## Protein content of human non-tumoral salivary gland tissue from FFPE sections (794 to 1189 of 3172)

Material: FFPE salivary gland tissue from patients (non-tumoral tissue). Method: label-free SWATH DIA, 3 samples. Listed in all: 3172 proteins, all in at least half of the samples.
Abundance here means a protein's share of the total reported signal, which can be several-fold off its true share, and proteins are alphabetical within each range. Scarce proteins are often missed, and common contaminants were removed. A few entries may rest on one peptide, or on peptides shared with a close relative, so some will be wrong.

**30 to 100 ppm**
gene	protein name
AACS	Acetoacetyl-CoA synthetase
AAMDC	Mth938 domain-containing protein
ABCE1	ATP-binding cassette sub-family E member 1
ABHD10	Palmitoyl-protein thioesterase ABHD10, mitochondrial
ABHD11	sn-1-specific diacylglycerol lipase ABHD11
ACAD8	Isobutyryl-CoA dehydrogenase, mitochondrial
ACADL	Long-chain specific acyl-CoA dehydrogenase, mitochondrial
ACADM	Medium-chain specific acyl-CoA dehydrogenase, mitochondrial
ACADS	Short-chain specific acyl-CoA dehydrogenase, mitochondrial
ACLY	ATP-citrate synthase
ACOT9	Acyl-coenzyme A thioesterase 9, mitochondrial
ACP1	Low molecular weight phosphotyrosine protein phosphatase
ACTN4	Alpha-actinin-4
ADK	Adenosine kinase
ADSL	Adenylosuccinate lyase
AFG3L2	Mitochondrial inner membrane m-AAA protease component AFG3L2
AGA	N(4)-(beta-N-acetylglucosaminyl)-L-asparaginase
AGL	Glycogen debranching enzyme
AKR1B15	Aldo-keto reductase family 1 member B15
ALDH1B1	Aldehyde dehydrogenase X, mitochondrial
ALDH3A2	Aldehyde dehydrogenase family 3 member A2
ALG5	Dolichyl-phosphate beta-glucosyltransferase
ALOX15B	Polyunsaturated fatty acid lipoxygenase ALOX15B
AMACR	Alpha-methylacyl-CoA racemase
AMDHD2	N-acetylglucosamine-6-phosphate deacetylase
ANPEP	Aminopeptidase N
ANXA7	Annexin A7
AP2B1	AP-2 complex subunit beta
APEX1	DNA repair nuclease/redox regulator APEX1
APOA4	Apolipoprotein A-IV
APOE	Apolipoprotein E
APOO	MICOS complex subunit MIC26
ARHGEF2	Rho guanine nucleotide exchange factor 2
ARPC3	Actin-related protein 2/3 complex subunit 3
ARSA	Arylsulfatase A
ASPH	Aspartyl/asparaginyl beta-hydroxylase
ASPN	Asporin
ATP2A2	Sarcoplasmic/endoplasmic reticulum calcium ATPase 2
ATP5PD	ATP synthase peripheral stalk subunit d, mitochondrial
ATP9A	Probable phospholipid-transporting ATPase IIA
B4GALT1	Beta-1,4-galactosyltransferase 1
BAG6	Large proline-rich protein BAG6
BANF1	Barrier-to-autointegration factor
BET1L	BET1-like protein
BLOC1S2	Biogenesis of lysosome-related organelles complex 1 subunit 2
BPIFB1	BPI fold-containing family B member 1
BPNT1	3'(2'),5'-bisphosphate nucleotidase 1
BSG	Basigin
BTF3	Transcription factor BTF3
BTF3L4	Transcription factor BTF3 homolog 4
C19orf25	UPF0449 protein C19orf25
C4A	Complement C4-A
C4B	Complement C4-B
CAPG	Macrophage-capping protein
CAVIN1	Caveolae-associated protein 1
CCAR2	Cell cycle and apoptosis regulator protein 2
CCDC47	PAT complex subunit CCDC47
CCT5	T-complex protein 1 subunit epsilon
CCT7	T-complex protein 1 subunit eta
CD59	CD59 glycoprotein
CD74	HLA class II histocompatibility antigen gamma chain
CD99	CD99 antigen
CDK5RAP3	CDK5 regulatory subunit-associated protein 3
CES1	Liver carboxylesterase 1
CFB	Complement factor B
CHDH	Choline dehydrogenase, mitochondrial
CIZ1	Cip1-interacting zinc finger protein
CLEC3B	Tetranectin
CLIC4	Chloride intracellular channel protein 4
CLINT1	Clathrin interactor 1
CMAS	N-acylneuraminate cytidylyltransferase
COASY	Bifunctional coenzyme A synthase
COPB1	Coatomer subunit beta
COPB2	Coatomer subunit beta'
COPS3	COP9 signalosome complex subunit 3
COTL1	Coactosin-like protein
CPNE1	Copine-1
CPPED1	Serine/threonine-protein phosphatase CPPED1
CPSF6	Cleavage and polyadenylation specificity factor subunit 6
CPT1A	Carnitine O-palmitoyltransferase 1, liver isoform
CRABP2	Cellular retinoic acid-binding protein 2
CRYL1	Lambda-crystallin homolog
CSDE1	Cold shock domain-containing protein E1
CTNNA1	Catenin alpha-1
CTNNB1	Catenin beta-1
CTNND1	Catenin delta-1
CYB5A	Cytochrome b5
CYB5B	Cytochrome b5 type B
CYC1	Cytochrome c1, heme protein, mitochondrial
DARS2	Aspartate--tRNA ligase, mitochondrial
DBN1	Drebrin
DCPS	m7GpppX diphosphatase
DCTN2	Dynactin subunit 2
DDX3X	ATP-dependent RNA helicase DDX3X
DDX6	Probable ATP-dependent RNA helicase DDX6
DENR	Density-regulated protein
DES	Desmin
DHX15	ATP-dependent RNA helicase DHX15
DHX9	ATP-dependent RNA helicase A
DIABLO	Diablo IAP-binding mitochondrial protein
DNAJC9	DnaJ homolog subfamily C member 9
DNM1L	Dynamin-1-like protein
DNPEP	Aspartyl aminopeptidase
DPP3	Dipeptidyl peptidase 3
DSP	Desmoplakin
DUT	Deoxyuridine 5'-triphosphate nucleotidohydrolase, mitochondrial
EEA1	Early endosome antigen 1
EEF1E1	Eukaryotic translation elongation factor 1 epsilon-1
EHD2	EH domain-containing protein 2
EIF1AY	Eukaryotic translation initiation factor 1A, Y-chromosomal
EIF2B1	Translation initiation factor eIF2B subunit alpha
EIF2B5	Translation initiation factor eIF2B subunit epsilon
EIF3A	Eukaryotic translation initiation factor 3 subunit A
EIF3G	Eukaryotic translation initiation factor 3 subunit G
EIF4A3	Eukaryotic initiation factor 4A-III
EIF4G1	Eukaryotic translation initiation factor 4 gamma 1
EIF4H	Eukaryotic translation initiation factor 4H
EIF5B	Eukaryotic translation initiation factor 5B
EIF6	Eukaryotic translation initiation factor 6
ELOC	Elongin-C
EMD	Emerin
EML4	Echinoderm microtubule-associated protein-like 4
ENO2	Gamma-enolase
EPCAM	Epithelial cell adhesion molecule
EPDR1	Mammalian ependymin-related protein 1
EPHX2	Bifunctional epoxide hydrolase 2
ERAP1	Endoplasmic reticulum aminopeptidase 1
ERGIC1	Endoplasmic reticulum-Golgi intermediate compartment protein 1
ESD	S-formylglutathione hydrolase
ESYT1	Extended synaptotagmin-1
ETF1	Eukaryotic peptide chain release factor subunit 1
ETHE1	Persulfide dioxygenase ETHE1, mitochondrial
FABP3	Fatty acid-binding protein, heart
FAM3D	Protein FAM3D
FASN	Fatty acid synthase
FBLN1	Fibulin-1
FBLN2	Fibulin-2
FDPS	Farnesyl pyrophosphate synthase
FIS1	Mitochondrial fission 1 protein
FKBP1A	Peptidyl-prolyl cis-trans isomerase FKBP1A
FKBP4	Peptidyl-prolyl cis-trans isomerase FKBP4
FLOT2	Flotillin-2
FUCA1	Tissue alpha-L-fucosidase
G6PD	Glucose-6-phosphate 1-dehydrogenase
GALE	UDP-glucose 4-epimerase
GALK1	Galactokinase
GART	Trifunctional purine biosynthetic protein adenosine-3
GC	Vitamin D-binding protein
GDI1	Rab GDP dissociation inhibitor alpha
GGT1	Glutathione hydrolase 1 proenzyme
GLB1	Beta-galactosidase
GLIPR2	Golgi-associated plant pathogenesis-related protein 1
GPD1L	Glycerol-3-phosphate dehydrogenase 1-like protein
GPS1	COP9 signalosome complex subunit 1
GRB2	Growth factor receptor-bound protein 2
GSTK1	Glutathione S-transferase kappa 1
GSTM3	Glutathione S-transferase Mu 3
GTF2I	General transcription factor II-I
H1-0	Histone H1.0
H1-10	Histone H1.10
H2AC18	Histone H2A type 2-A
HACD3	Very-long-chain (3R)-3-hydroxyacyl-CoA dehydratase 3
HCLS1	Hematopoietic lineage cell-specific protein
HDLBP	Vigilin
HEXA	Beta-hexosaminidase subunit alpha
HEXB	Beta-hexosaminidase subunit beta
HIBCH	3-hydroxyisobutyryl-CoA hydrolase, mitochondrial
HIP1R	Huntingtin-interacting protein 1-related protein
HMGA1	High mobility group protein HMG-I/HMG-Y
HNRNPC	Heterogeneous nuclear ribonucleoproteins C1/C2
HNRNPR	Heterogeneous nuclear ribonucleoprotein R
HNRNPUL2	Heterogeneous nuclear ribonucleoprotein U-like protein 2
HRG	Histidine-rich glycoprotein
HSD11B2	11-beta-hydroxysteroid dehydrogenase type 2
HSPA4	Heat shock 70 kDa protein 4
HSPB6	Heat shock protein beta-6
HTRA2	Serine protease HTRA2, mitochondrial
IGHG2	Immunoglobulin heavy constant gamma 2
IGHV3-7	Immunoglobulin heavy variable 3-7
IGKV1D-39	Immunoglobulin kappa variable 1D-39
IGKV4-1	Immunoglobulin kappa variable 4-1
IPO7	Importin-7
IQGAP1	Ras GTPase-activating-like protein IQGAP1
IQGAP2	Ras GTPase-activating-like protein IQGAP2
ISLR	Immunoglobulin superfamily containing leucine-rich repeat protein
IVD	Isovaleryl-CoA dehydrogenase, mitochondrial
KHSRP	Far upstream element-binding protein 2
LAMB2	Laminin subunit beta-2
LGALS3	Galectin-3
LGALS3BP	Galectin-3-binding protein
LMF2	Lipase maturation factor 2
LMNB1	Lamin-B1
LMNB2	Lamin-B2
LRPAP1	Alpha-2-macroglobulin receptor-associated protein
LRPPRC	Leucine-rich PPR motif-containing protein, mitochondrial
LSM3	U6 snRNA-associated Sm-like protein LSm3
LSP1	Lymphocyte-specific protein 1
LYPLA1	Acyl-protein thioesterase 1
LYPLAL1	Lysophospholipase-like protein 1
LZIC	Protein LZIC
MACROH2A1	Core histone macro-H2A.1
MACROH2A2	Core histone macro-H2A.2
MAGOH	Protein mago nashi homolog
MAP1S	Microtubule-associated protein 1S
MAP4	Microtubule-associated protein 4
MAPK3	Mitogen-activated protein kinase 3
MARCKSL1	MARCKS-related protein
MARS1	Methionine--tRNA ligase, cytoplasmic
MCCC2	Methylcrotonoyl-CoA carboxylase beta chain, mitochondrial
MCFD2	Multiple coagulation factor deficiency protein 2
MIEN1	Migration and invasion enhancer 1
MPST	3-mercaptopyruvate sulfurtransferase
MRPS2	Small ribosomal subunit protein uS2m
MUC5B	Mucin-5B
MVP	Major vault protein
MYDGF	Myeloid-derived growth factor
MYL1	Myosin light chain 1/3, skeletal muscle isoform
MYL9	Myosin regulatory light polypeptide 9
MYO1F	Unconventional myosin-If
NANS	N-acetylneuraminate-9-phosphate synthase
NAP1L1	Nucleosome assembly protein 1-like 1
NAPA	Alpha-soluble NSF attachment protein
NDRG1	Protein NDRG1
NDUFA9	NADH dehydrogenase [ubiquinone] 1 alpha subcomplex subunit 9, mitochondrial
NDUFB10	NADH dehydrogenase [ubiquinone] 1 beta subcomplex subunit 10
NDUFB9	NADH dehydrogenase [ubiquinone] 1 beta subcomplex subunit 9
NFS1	Cysteine desulfurase
NID1	Nidogen-1
NIT1	Deaminated glutathione amidase
NIT2	Omega-amidase NIT2
NME2	Nucleoside diphosphate kinase B
NONO	Non-POU domain-containing octamer-binding protein
NSDHL	Sterol-4-alpha-carboxylate 3-dehydrogenase, decarboxylating
NSFL1C	NSFL1 cofactor p47
NT5C2	Cytosolic purine 5'-nucleotidase
NT5E	5'-nucleotidase
NUDC	Nuclear migration protein nudC
OAT	Ornithine aminotransferase, mitochondrial
OGFR	Opioid growth factor receptor
OLA1	Obg-like ATPase 1
OLFM4	Olfactomedin-4
OLFML3	Olfactomedin-like protein 3
OTUB1	Ubiquitin thioesterase OTUB1
OXR1	Oxidation resistance protein 1
PACSIN2	Protein kinase C and casein kinase substrate in neurons protein 2
PAPSS2	Bifunctional 3'-phosphoadenosine 5'-phosphosulfate synthase 2
PARP1	Poly [ADP-ribose] polymerase 1
PBDC1	Protein PBDC1
PCBD1	Pterin-4-alpha-carbinolamine dehydratase
PCCA	Propionyl-CoA carboxylase alpha chain, mitochondrial
PCK2	Phosphoenolpyruvate carboxykinase [GTP], mitochondrial
PCOLCE	Procollagen C-endopeptidase enhancer 1
PCYT2	Ethanolamine-phosphate cytidylyltransferase
PDAP1	28 kDa heat- and acid-stable phosphoprotein
PDIA5	Protein disulfide-isomerase A5
PDXDC1	Pyridoxal-dependent decarboxylase domain-containing protein 1
PEA15	Astrocytic phosphoprotein PEA-15
PFDN2	Prefoldin subunit 2
PLD3	5'-3' exonuclease PLD3
PLG	Plasminogen
PPIH	Peptidyl-prolyl cis-trans isomerase H
PPP1R1B	Protein phosphatase 1 regulatory subunit 1B
PPP1R7	Protein phosphatase 1 regulatory subunit 7
PPP2R1A	Serine/threonine-protein phosphatase 2A 65 kDa regulatory subunit A alpha isoform
PPP2R2A	Serine/threonine-protein phosphatase 2A 55 kDa regulatory subunit B alpha isoform
PRCP	Lysosomal Pro-X carboxypeptidase
PRDX6	Peroxiredoxin-6
PRKAA1	5'-AMP-activated protein kinase catalytic subunit alpha-1
PRKDC	DNA-dependent protein kinase catalytic subunit
PRMT1	Protein arginine N-methyltransferase 1
PRPF4	U4/U6 small nuclear ribonucleoprotein Prp4
PRPS1	Ribose-phosphate pyrophosphokinase 1
PRRC1	Protein PRRC1
PSAP	Prosaposin
PSMA4	Proteasome subunit alpha type-4
PSMB10	Proteasome subunit beta type-10
PSMB3	Proteasome subunit beta type-3
PSMB7	Proteasome subunit beta type-7
PSMC1	26S proteasome regulatory subunit 4
PSMC2	26S proteasome regulatory subunit 7
PSMC6	26S proteasome regulatory subunit 10B
PSMD14	26S proteasome non-ATPase regulatory subunit 14
PSMD2	26S proteasome non-ATPase regulatory subunit 2
PSMD4	26S proteasome non-ATPase regulatory subunit 4
PSMD8	26S proteasome non-ATPase regulatory subunit 8
PSMF1	Proteasome inhibitor PI31 subunit
PTPN6	Tyrosine-protein phosphatase non-receptor type 6
RAB11B	Ras-related protein Rab-11B
RAB21	Ras-related protein Rab-21
RAB27A	Ras-related protein Rab-27A
RAB27B	Ras-related protein Rab-27B
RAC1	Ras-related C3 botulinum toxin substrate 1
RALY	RNA-binding protein Raly
RAN	GTP-binding nuclear protein Ran
RAPH1	Ras-associated and pleckstrin homology domains-containing protein 1
RBM14	RNA-binding protein 14
RBM39	RNA-binding protein 39
RBMX	RNA-binding motif protein, X chromosome
RCN3	Reticulocalbin-3
RDH13	Retinol dehydrogenase 13
REXO2	Oligoribonuclease, mitochondrial
RHOG	Rho-related GTP-binding protein RhoG
RNPEP	Aminopeptidase B
RPL14	Large ribosomal subunit protein eL14
RPL36A	Large ribosomal subunit protein eL42
RPLP0	Large ribosomal subunit protein uL10
RPS15	Small ribosomal subunit protein uS19
RPS5	Small ribosomal subunit protein uS7
RPS9	Small ribosomal subunit protein uS4
RUVBL1	RuvB-like 1
RUVBL2	RuvB-like 2
S100A11	Protein S100-A11
S100A4	Protein S100-A4
S100A6	Protein S100-A6
S100A8	Protein S100-A8
SAE1	SUMO-activating enzyme subunit 1
SAMHD1	Deoxynucleoside triphosphate triphosphohydrolase SAMHD1
SARNP	SAP domain-containing ribonucleoprotein
SCPEP1	Retinoid-inducible serine carboxypeptidase
SDC4	Syndecan-4
SEC13	Protein SEC13 homolog
SEC24C	Protein transport protein Sec24C
SEPTIN2	Septin-2
SEPTIN7	Septin-7
SERBP1	SERPINE1 mRNA-binding protein 1
SERPINA5	Plasma serine protease inhibitor
SERPINB1	Leukocyte elastase inhibitor
SERPINB5	Serpin B5
SERPINB6	Serpin B6
SERPINB9	Serpin B9
SF3A1	Splicing factor 3A subunit 1
SFN	14-3-3 protein sigma
SFPQ	Splicing factor, proline- and glutamine-rich
SFXN1	Sideroflexin-1
SFXN3	Sideroflexin-3
SH3BGRL3	SH3 domain-binding glutamic acid-rich-like protein 3
SH3GLB1	Endophilin-B1
SIN3A	Paired amphipathic helix protein Sin3a
SLC25A1	Tricarboxylate transport protein, mitochondrial
SLC25A12	Electrogenic aspartate/glutamate antiporter SLC25A12, mitochondrial
SLC27A3	Long-chain fatty acid transport protein 3
SLC5A5	Sodium/iodide cotransporter
SLPI	Antileukoproteinase
SNAP23	Synaptosomal-associated protein 23
SNRNP70	U1 small nuclear ribonucleoprotein 70 kDa
SNRPC	U1 small nuclear ribonucleoprotein C
SNRPD2	Small nuclear ribonucleoprotein Sm D2
SPCS2	Signal peptidase complex subunit 2
SPTBN2	Spectrin beta chain, non-erythrocytic 2
SRI	Sorcin
SRP54	Signal recognition particle subunit SRP54
SRSF5	Serine/arginine-rich splicing factor 5
SSB	Lupus La protein
SSBP1	Single-stranded DNA-binding protein, mitochondrial
SSRP1	FACT complex subunit SSRP1
STARD10	START domain-containing protein 10
STOM	Stomatin
STOML2	Stomatin-like protein 2, mitochondrial
STRAP	Serine-threonine kinase receptor-associated protein
SURF4	Surfeit locus protein 4
TACSTD2	Tumor-associated calcium signal transducer 2
TBCB	Tubulin-folding cofactor B
TCP1	T-complex protein 1 subunit alpha
TFAM	Transcription factor A, mitochondrial
TFG	Protein TFG
TGM2	Protein-glutamine gamma-glutamyltransferase 2
TM9SF3	Transmembrane 9 superfamily member 3
TMCO1	Calcium load-activated calcium channel
TMEM109	Voltage-gated monoatomic cation channel TMEM109
TMEM205	Transmembrane protein 205
TMEM43	Transmembrane protein 43
TMX1	Thioredoxin-related transmembrane protein 1
TOM1	Target of Myb1 membrane trafficking protein
TOMM70	Mitochondrial import receptor subunit TOM70
TRIM25	E3 ubiquitin/ISG15 ligase TRIM25
TRIM28	Transcription intermediary factor 1-beta
TTLL12	Tubulin--tyrosine ligase-like protein 12
TUBA4A	Tubulin alpha-4A chain
TUBB2A	Tubulin beta-2A chain
TUBB6	Tubulin beta-6 chain
TWF1	Twinfilin-1
TWF2	Twinfilin-2
UAP1	UDP-N-acetylhexosamine pyrophosphorylase
UBE2M	NEDD8-conjugating enzyme Ubc12
UBXN1	UBX domain-containing protein 1
UCHL5	Ubiquitin carboxyl-terminal hydrolase isozyme L5
UFC1	Ubiquitin-fold modifier-conjugating enzyme 1
UFL1	E3 UFM1-protein ligase 1
UGDH	UDP-glucose 6-dehydrogenase
UNC45A	Protein unc-45 homolog A
USP5	Ubiquitin carboxyl-terminal hydrolase 5
WBP2	WW domain-binding protein 2
XPNPEP1	Xaa-Pro aminopeptidase 1
XRCC5	X-ray repair cross-complementing protein 5
YIPF3	Protein YIPF3
ZYX	Zyxin